A0A287B9X9 (Ig-like domain-containing protein) in Sus scrofa

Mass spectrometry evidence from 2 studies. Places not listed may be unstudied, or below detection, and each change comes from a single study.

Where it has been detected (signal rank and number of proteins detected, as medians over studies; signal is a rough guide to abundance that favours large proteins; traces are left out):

jejunum (Sus scrofa domesticus with Porcine epidemic diarrhea virus); #170 of 1300 (1 study)
jejunum; #270 of 1300 (1 study)

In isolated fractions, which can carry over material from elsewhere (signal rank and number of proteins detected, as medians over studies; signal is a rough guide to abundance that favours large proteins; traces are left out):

liver, microsomes; #390 of 1600 (1 study)